**Chlorocebus sabaeus von Willebrand factor A domain containing 8 (VWA8) [A0A0D9RYZ8]**

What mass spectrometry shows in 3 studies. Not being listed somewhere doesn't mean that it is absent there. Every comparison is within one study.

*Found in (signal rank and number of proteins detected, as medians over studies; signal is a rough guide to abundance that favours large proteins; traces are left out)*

Vero E6 cells (Chlorocebus sabaeus with Severe acute respiratory syndrome coronavirus 2)	#2700 of 5300 (2 studies, 1300 to 4000)
COS-7 cells	#3600 of 7900 (1 study)
Vero E6 cells	#4100 of 6100 (1 study)